## Eukaryotic translation initiation factor 3 subunit E (TIF3E1) in Arabidopsis thaliana

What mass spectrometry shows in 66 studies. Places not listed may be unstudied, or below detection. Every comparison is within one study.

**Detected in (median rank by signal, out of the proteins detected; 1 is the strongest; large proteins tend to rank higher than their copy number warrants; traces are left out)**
- cell suspension culture: rank 390 of 4800 (1 study)
- mature pollen: rank 510 of 3700 (1 study)
- whole plant: rank 700 of 4600 (5 studies, 290 to 960)
- root: rank 780 of 5700 (6 studies, 400 to 1100)
- seed: rank 690 of 4400 (2 studies, 360 to 1000)
- embryo: rank 480 of 1900 (1 study)
- leaf epidermis (Arabidopsis thaliana with Fusarium graminearum): rank 700 of 3600 (1 study)
- seedling: rank 800 of 4000 (19 studies, middle half 640 to 1100)
- leaf epidermis: rank 820 of 3700 (1 study)
- cultured cells: rank 850 of 3500 (3 studies, 840 to 930)
- seedling (Arabidopsis thaliana with Actinacidiphila bryophytorum): rank 740 of 2400 (1 study)
- shoot: rank 1000 of 4400 (5 studies, 440 to 1900)
- seedling (Arabidopsis thaliana with Actinacidiphila cocklensis): rank 810 of 2400 (1 study)
- leaf: rank 890 of 2700 (10 studies, middle half 780 to 1200)
- rosette: rank 1100 of 3100 (4 studies, 940 to 1300)
- dry seed: rank 1500 of 2800 (1 study)

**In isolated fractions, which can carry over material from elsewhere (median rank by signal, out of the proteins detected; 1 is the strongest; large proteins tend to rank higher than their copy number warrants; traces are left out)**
- cultured cells, clathrin-coated vesicles: rank 140 of 3400 (1 study)
- cell suspension culture, soluble fraction: rank 250 of 6000 (1 study)
- inflorescence, nuclei-enriched extract: rank 350 of 3200 (1 study)
- cotyledon, soluble fraction: rank 320 of 1800 (1 study)
- seed, monosomes: rank 1100 of 6300 (1 study)
- root, plasma membrane: rank 1100 of 4800 (1 study)
- seed, polysomes: rank 1300 of 5300 (1 study)

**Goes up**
- simultaneous copper and iron deficiency vs control [rosette leaves of hydroponically grown Arabidopsis thaliana Col-0 plants]: 1.6x (n=4)
- pNHP1 line vs wild type [leaves of 28-day-old Arabidopsis thaliana plants]: 1.8x (n=3)
- pNHP2 line vs wild type [leaves of 28-day-old Arabidopsis thaliana plants]: 1.6x (n=3)

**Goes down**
- G. diazotrophicus PAL5 volatiles (21 days) vs no volatiles [roots of Arabidopsis thaliana seedlings]: 2x (n=3)
- 72 h vs 48 h after imbibition [seeds of Arabidopsis thaliana Col-0]: 2x (n=3)
- 150 mM NaCl for 2 days vs untreated, in Col-0 [seedlings of Arabidopsis thaliana Col-0]: 1.6x (n=3)
- carbon starvation vs control with carbon [Arabidopsis thaliana Col-0 plants]: 2.1x (n=4)
- carbon starvation vs control with carbon, in atg5 knockout [Arabidopsis thaliana plants]: 1.6x (n=4)
- carbon starvation vs control with carbon, in atg7 knockout [Arabidopsis thaliana plants]: 1.7x (n=4)
- carbon starvation vs control with carbon, in atg8 nine-gene mutant [Arabidopsis thaliana plants]: 1.9x (n=4)

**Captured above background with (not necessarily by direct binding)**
- YFP-RH3 pull-down vs untransformed control, Pst DC3000 hrcC- inoculated [anti-GFP pull-downs from leaves of adult Arabidopsis thaliana plants inoculated with Pseudomonas syringae pv. tomato DC3000 hrcC-]: 6x (n=3)
- BIN2-YFP-TurboID vs YFP-YFP-TurboID proximity labeling [transgenic Arabidopsis thaliana seedlings expressing TurboID fusions, grown 16 days on 14N or 15N medium]: 3x (n=2)
- GFP-FREE1 pull-down vs GFP alone [anti-GFP pull-downs from Arabidopsis thaliana seedlings]: quantified only in GFP-FREE1 (n=3)
- SWP73B-YFP pull-down vs YFP-only control [anti-GFP pull-downs from three-week-old Arabidopsis thaliana plants]: 2.8x (n=6)